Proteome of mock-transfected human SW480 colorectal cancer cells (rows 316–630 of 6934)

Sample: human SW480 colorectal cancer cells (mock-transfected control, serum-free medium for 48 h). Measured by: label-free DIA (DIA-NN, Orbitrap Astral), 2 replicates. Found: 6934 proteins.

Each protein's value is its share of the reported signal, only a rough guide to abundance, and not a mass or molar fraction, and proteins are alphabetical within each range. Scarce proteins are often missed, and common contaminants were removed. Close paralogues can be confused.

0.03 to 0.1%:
AARS1 Alanine--tRNA ligase, cytoplasmic
ABCE1 ATP-binding cassette sub-family E member 1
ACADVL Very long-chain specific acyl-CoA dehydrogenase, mitochondrial
ACAT1 Acetyl-CoA acetyltransferase, mitochondrial
ACOT7 Cytosolic acyl coenzyme A thioester hydrolase
ACTR2 Actin-related protein 2
ACTR3 Actin-related protein 3
AK3 GTP:AMP phosphotransferase AK3, mitochondrial
ALDH1A3 Retinaldehyde dehydrogenase 3
ALDH7A1 Alpha-aminoadipic semialdehyde dehydrogenase
ALYREF THO complex subunit 4
ANXA6 Annexin A6
APEH Acylamino-acid-releasing enzyme
APRT Adenine phosphoribosyltransferase
ARCN1 Coatomer subunit delta
ARPC2 Actin-related protein 2/3 complex subunit 2
ARPC3 Actin-related protein 2/3 complex subunit 3
ARPC4 Actin-related protein 2/3 complex subunit 4
ATAD3B ATPase family AAA domain-containing protein 3B
ATP2A2 Sarcoplasmic/endoplasmic reticulum calcium ATPase 2
ATP5F1C ATP synthase F(1) complex subunit gamma, mitochondrial
ATP5PB ATP synthase peripheral stalk subunit b, mitochondrial
ATP5PO ATP synthase peripheral stalk subunit OSCP, mitochondrial
BAIAP2 BAR/IMD domain-containing adapter protein 2
BLMH Bleomycin hydrolase
BLVRA Biliverdin reductase A
BLVRB Flavin reductase (NADPH)
BTF3 Transcription factor BTF3
BTF3L4 Transcription factor BTF3 homolog 4
BUB3 Mitotic checkpoint protein BUB3
BZW1 eIF5-mimic protein 2
CALU Calumenin
CAND1 Cullin-associated NEDD8-dissociated protein 1
CAP1 Adenylyl cyclase-associated protein 1
CAPN1 Calpain-1 catalytic subunit
CAPN2 Calpain-2 catalytic subunit
CAPNS1 Calpain small subunit 1
CAPRIN1 Caprin-1
CAPZA1 F-actin-capping protein subunit alpha-1
CAPZB F-actin-capping protein subunit beta
CBR1 Carbonyl reductase [NADPH] 1
CBX3 Chromobox protein homolog 3
CDC37 Hsp90 co-chaperone Cdc37
CHCHD3 MICOS complex subunit MIC19
CHMP4B Charged multivesicular body protein 4b
COPA Coatomer subunit alpha
COX6C Cytochrome c oxidase subunit 6C
CPNE1 Copine-1
CTNNB1 Catenin beta-1
CTSB Cathepsin B
DARS1 Aspartate--tRNA ligase, cytoplasmic
DDB1 DNA damage-binding protein 1
DDB2 DNA damage-binding protein 2
DDX1 ATP-dependent RNA helicase DDX1
DDX21 Nucleolar RNA helicase 2
DEK Protein DEK
DIABLO Diablo IAP-binding mitochondrial protein
DIAPH1 Protein diaphanous homolog 1
DIAPH3 Protein diaphanous homolog 3
DLAT Dihydrolipoyllysine-residue acetyltransferase component of pyruvate dehydrogenase complex, mitochondrial
DLST Dihydrolipoyllysine-residue succinyltransferase component of 2-oxoglutarate dehydrogenase complex, mitochondrial
DNAH8 Dynein axonemal heavy chain 8
DNAJA2 DnaJ homolog subfamily A member 2
DNAJC2 DnaJ homolog subfamily C member 2
DNAJC8 DnaJ homolog subfamily C member 8
DSTN Destrin
DYNC1H1 Cytoplasmic dynein 1 heavy chain 1
EBP 3-beta-hydroxysteroid-Delta(8),Delta(7)-isomerase
ECI1 Enoyl-CoA delta isomerase 1, mitochondrial
EDF1 Endothelial differentiation-related factor 1
EEF1A2 Elongation factor 1-alpha 2
EIF1AX Eukaryotic translation initiation factor 1A, X-chromosomal
EIF2S2 Eukaryotic translation initiation factor 2 subunit 2
EIF3A Eukaryotic translation initiation factor 3 subunit A
EIF3B Eukaryotic translation initiation factor 3 subunit B
EIF3C Eukaryotic translation initiation factor 3 subunit C
EIF3D Eukaryotic translation initiation factor 3 subunit D
EIF3E Eukaryotic translation initiation factor 3 subunit E
EIF3F Eukaryotic translation initiation factor 3 subunit F
EIF3G Eukaryotic translation initiation factor 3 subunit G
EIF3I Eukaryotic translation initiation factor 3 subunit I
EIF3K Eukaryotic translation initiation factor 3 subunit K
EIF4A3 Eukaryotic initiation factor 4A-III
EIF4G2 Eukaryotic translation initiation factor 4 gamma 2
EIF4H Eukaryotic translation initiation factor 4H
EIF5A Eukaryotic translation initiation factor 5A-1
EIF5B Eukaryotic translation initiation factor 5B
ELAVL1 ELAV-like protein 1
EPCAM Epithelial cell adhesion molecule
EPRS1 Bifunctional glutamate/proline--tRNA ligase
ERO1A ERO1-like protein alpha
ETF1 Eukaryotic peptide chain release factor subunit 1
ETFB Electron transfer flavoprotein subunit beta
FAM50A Protein FAM50A
FAU Ubiquitin-like FUBI-ribosomal protein eS30 fusion protein
FEN1 Flap endonuclease 1
FH Fumarate hydratase, mitochondrial
FKBP2 Peptidyl-prolyl cis-trans isomerase FKBP2
FKBP3 Peptidyl-prolyl cis-trans isomerase FKBP3
FSCN1 Fascin
FUBP1 Far upstream element-binding protein 1
FUBP3 Far upstream element-binding protein 3
GABARAPL2 Gamma-aminobutyric acid receptor-associated protein-like 2
GGCT Gamma-glutamylcyclotransferase
GLOD4 Glyoxalase domain-containing protein 4
GLUD1 Glutamate dehydrogenase 1, mitochondrial
GNL3 Guanine nucleotide-binding protein-like 3
GNPDA1 Glucosamine-6-phosphate deaminase 1
GOT1 Aspartate aminotransferase, cytoplasmic
GSN Gelsolin
GSPT1 Eukaryotic peptide chain release factor GTP-binding subunit ERF3A
HADH Hydroxyacyl-coenzyme A dehydrogenase, mitochondrial
HADHA Trifunctional enzyme subunit alpha, mitochondrial
HADHB Trifunctional enzyme subunit beta, mitochondrial
HLA-A HLA class I histocompatibility antigen, A alpha chain
HLA-C HLA class I histocompatibility antigen, C alpha chain
HM13 Signal peptide peptidase
HNRNPAB Heterogeneous nuclear ribonucleoprotein A/B
HNRNPD Heterogeneous nuclear ribonucleoprotein D0
HNRNPL Heterogeneous nuclear ribonucleoprotein L
HNRNPUL2 Heterogeneous nuclear ribonucleoprotein U-like protein 2
HSD17B10 3-hydroxyacyl-CoA dehydrogenase type-2
HSPE1 10 kDa heat shock protein, mitochondrial
HSPH1 Heat shock protein 105 kDa
HYOU1 Hypoxia up-regulated protein 1
IDH1 Isocitrate dehydrogenase [NADP] cytoplasmic
IDH2 Isocitrate dehydrogenase [NADP], mitochondrial
IDH3A Isocitrate dehydrogenase [NAD] subunit alpha, mitochondrial
IGF2BP3 Insulin-like growth factor 2 mRNA-binding protein 3
ILF3 Interleukin enhancer-binding factor 3
IMMT MICOS complex subunit MIC60
IMUP Immortalization up-regulated protein
IPO5 Importin-5
KARS1 Lysine--tRNA ligase
KHDRBS1 KH domain-containing, RNA-binding, signal transduction-associated protein 1
KHSRP Far upstream element-binding protein 2
KIFC1 Kinesin-like protein KIFC1
KRAS GTPase KRas
LARS1 Leucine--tRNA ligase, cytoplasmic
LMAN2 Vesicular integral-membrane protein VIP36
LMNB1 Lamin-B1
LRRK1 Leucine-rich repeat serine/threonine-protein kinase 1
LSM4 U6 snRNA-associated Sm-like protein LSm4
LTA4H Leukotriene A-4 hydrolase
MAT2A S-adenosylmethionine synthase isoform type-2
MATR3 Matrin-3
MCM2 DNA replication licensing factor MCM2
MCM3 DNA replication licensing factor MCM3
MCM4 DNA replication licensing factor MCM4
MCM5 DNA replication licensing factor MCM5
MCM6 DNA replication licensing factor MCM6
MCM7 DNA replication licensing factor MCM7
MOB1B/MOB1A MOB kinase activator 1B
MT-CO2 Cytochrome c oxidase subunit 2
MTHFD1 C-1-tetrahydrofolate synthase, cytoplasmic
MTHFD2 Bifunctional methylenetetrahydrofolate dehydrogenase/cyclohydrolase, mitochondrial
MYBBP1A Myb-binding protein 1A
MYL12B/MYL12A Myosin regulatory light chain 12B
MYL9 Myosin regulatory light polypeptide 9
NACA Nascent polypeptide-associated complex subunit alpha, muscle-specific form
NANS N-acetylneuraminate-9-phosphate synthase
NAP1L4 Nucleosome assembly protein 1-like 4
NASP Nuclear autoantigenic sperm protein
NAT10 RNA cytidine acetyltransferase
NME2P1 Putative nucleoside diphosphate kinase
NOLC1 Nucleolar and coiled-body phosphoprotein 1
NOP2 28S rRNA (cytosine(4447)-C(5))-methyltransferase
PABPC4 Polyadenylate-binding protein 4
PARP1 Poly [ADP-ribose] polymerase 1
PDCD10 Programmed cell death protein 10
PDCD5 Programmed cell death protein 5
PDCD6IP Programmed cell death 6-interacting protein
PDIA4 Protein disulfide-isomerase A4
PFN2 Profilin-2
PGD 6-phosphogluconate dehydrogenase, decarboxylating
PHGDH D-3-phosphoglycerate dehydrogenase
PLEC Plectin
PNP Purine nucleoside phosphorylase
POR NADPH--cytochrome P450 reductase
PPP1CA Serine/threonine-protein phosphatase PP1-alpha catalytic subunit
PPP1CB Serine/threonine-protein phosphatase PP1-beta catalytic subunit
PPP2CA Serine/threonine-protein phosphatase 2A catalytic subunit alpha isoform
PRDX3 Thioredoxin-dependent peroxide reductase, mitochondrial
PRDX5 Peroxiredoxin-5, mitochondrial
PRMT1 Protein arginine N-methyltransferase 1
PRPF19 Pre-mRNA-processing factor 19
PRPF8 Pre-mRNA-processing-splicing factor 8
PSMA2 Proteasome subunit alpha type-2
PSMA3 Proteasome subunit alpha type-3
PSMA5 Proteasome subunit alpha type-5
PSMA6 Proteasome subunit alpha type-6
PSMB2 Proteasome subunit beta type-2
PSMB3 Proteasome subunit beta type-3
PSMB7 Proteasome subunit beta type-7
PSMC1 26S proteasome regulatory subunit 4
PSMC2 26S proteasome regulatory subunit 7
PSMC3 26S proteasome regulatory subunit 6A
PSMC4 26S proteasome regulatory subunit 6B
PSMC5 26S proteasome regulatory subunit 8
PSMD1 26S proteasome non-ATPase regulatory subunit 1
PSMD11 26S proteasome non-ATPase regulatory subunit 11
PSMD13 26S proteasome non-ATPase regulatory subunit 13
PSMD14 26S proteasome non-ATPase regulatory subunit 14
PSMD2 26S proteasome non-ATPase regulatory subunit 2
PSMD3 26S proteasome non-ATPase regulatory subunit 3
PSMD6 26S proteasome non-ATPase regulatory subunit 6
PSMD7 26S proteasome non-ATPase regulatory subunit 7
PSMD8 26S proteasome non-ATPase regulatory subunit 8
PSME2 Proteasome activator complex subunit 2
PSME3 Proteasome activator complex subunit 3
PSMG1 Proteasome assembly chaperone 1
PSPH Phosphoserine phosphatase
PTBP2 Polypyrimidine tract-binding protein 2
PTMS Parathymosin
PUF60 Poly(U)-binding-splicing factor PUF60
PYGB Glycogen phosphorylase, brain form
RAB10 Ras-related protein Rab-10
RAB11B Ras-related protein Rab-11B
RAB14 Ras-related protein Rab-14
RAB6A Ras-related protein Rab-6A
RALY RNA-binding protein Raly
RANBP2 E3 SUMO-protein ligase RanBP2
RANGAP1 Ran GTPase-activating protein 1
RAP1A Ras-related protein Rap-1A
RARS1 Arginine--tRNA ligase, cytoplasmic
RBM8A RNA-binding protein 8A
RCC2 Protein RCC2
RECQL ATP-dependent DNA helicase Q1
RPL31 Large ribosomal subunit protein eL31
RPL38 Large ribosomal subunit protein eL38
RPN2 Dolichyl-diphosphooligosaccharide--protein glycosyltransferase subunit 2
RPS14 Small ribosomal subunit protein uS11
RPS28 Small ribosomal subunit protein eS28
RSL1D1 Ribosomal L1 domain-containing protein 1
RTCB RNA-splicing ligase RtcB homolog
RUVBL2 RuvB-like 2
S100A13 Protein S100-A13
S100A2 Protein S100-A2
SAE1 SUMO-activating enzyme subunit 1
SAR1A Small COPII coat GTPase SAR1A
SARNP SAP domain-containing ribonucleoprotein
SARS1 Serine--tRNA ligase, cytoplasmic
SEC61B Protein transport protein Sec61 subunit beta
SEPTIN2 Septin-2
SEPTIN9 Septin-9
SERBP1 SERPINE1 mRNA-binding protein 1
SF3B1 Splicing factor 3B subunit 1
SF3B2 Splicing factor 3B subunit 2
SFXN1 Sideroflexin-1
SIPA1 Signal-induced proliferation-associated protein 1
SLC25A13 Electrogenic aspartate/glutamate antiporter SLC25A13, mitochondrial
SLC2A3 Solute carrier family 2, facilitated glucose transporter member 3
SLC7A5 Large neutral amino acids transporter small subunit 1
SLIRP SRA stem-loop-interacting RNA-binding protein, mitochondrial
SMC4 Structural maintenance of chromosomes protein 4
SNRNP70 U1 small nuclear ribonucleoprotein 70 kDa
SNRPA1 U2 small nuclear ribonucleoprotein A'
SNRPD3 Small nuclear ribonucleoprotein Sm D3
SNU13 NHP2-like protein 1
SOD2 Superoxide dismutase [Mn], mitochondrial
SORD Sorbitol dehydrogenase
SRM Spermidine synthase
SRRT Serrate RNA effector molecule homolog
SRSF6 Serine/arginine-rich splicing factor 6
SRSF7 Serine/arginine-rich splicing factor 7
SSR1 Translocon-associated protein subunit alpha
STOML2 Stomatin-like protein 2, mitochondrial
SUCLG1 Succinate--CoA ligase [ADP/GDP-forming] subunit alpha, mitochondrial
SURF4 Surfeit locus protein 4
TAF15 TATA-binding protein-associated factor 2N
TAGLN2 Transgelin-2
TARS1 Threonine--tRNA ligase 1, cytoplasmic
TBCA Tubulin-specific chaperone A
TCOF1 Treacle protein
TES Testin
THOC5 THO complex subunit 5
TMED10 Transmembrane emp24 domain-containing protein 10
TMED9 Transmembrane emp24 domain-containing protein 9
TMEM109 Voltage-gated monoatomic cation channel TMEM109
TMPO Lamina-associated polypeptide 2, isoform alpha
TOP1 DNA topoisomerase 1
TPD52L2 Tumor protein D54
TRIM29 Tripartite motif-containing protein 29
TRIR Telomerase RNA component interacting RNase
TSPAN3 Tetraspanin-3
TUBB2A Tubulin beta-2A chain
TXN Thioredoxin
TXNDC5 Thioredoxin domain-containing protein 5
U2AF2 Splicing factor U2AF 65 kDa subunit
UBA2 SUMO-activating enzyme subunit 2
UBE2L3 Ubiquitin-conjugating enzyme E2 L3
UBE2M NEDD8-conjugating enzyme Ubc12
UBE2V1 Ubiquitin-conjugating enzyme E2 variant 1
USP14 Ubiquitin carboxyl-terminal hydrolase 14
VAPA Vesicle-associated membrane protein-associated protein A
VCL Vinculin
VPS26A Vacuolar protein sorting-associated protein 26A
WDR1 WD repeat-containing protein 1
XPO1 Exportin-1
YARS1 Tyrosine--tRNA ligase, cytoplasmic
YWHAH 14-3-3 protein eta
ZNF207 BUB3-interacting and GLEBS motif-containing protein ZNF207

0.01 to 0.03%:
CMAS N-acylneuraminate cytidylyltransferase
CNP 2',3'-cyclic-nucleotide 3'-phosphodiesterase
CTNNA1 Catenin alpha-1
EFTUD2 116 kDa U5 small nuclear ribonucleoprotein component
FXR2 RNA-binding protein FXR2
GLRX3 Glutaredoxin-3
GTF2I General transcription factor II-I
HSD17B12 Very-long-chain 3-oxoacyl-CoA reductase
IQGAP1 Ras GTPase-activating-like protein IQGAP1
MCTS1 Malignant T-cell-amplified sequence 1
NOP56 Nucleolar protein 56
RPA1 Replication protein A 70 kDa DNA-binding subunit
SPTBN1 Spectrin beta chain, non-erythrocytic 1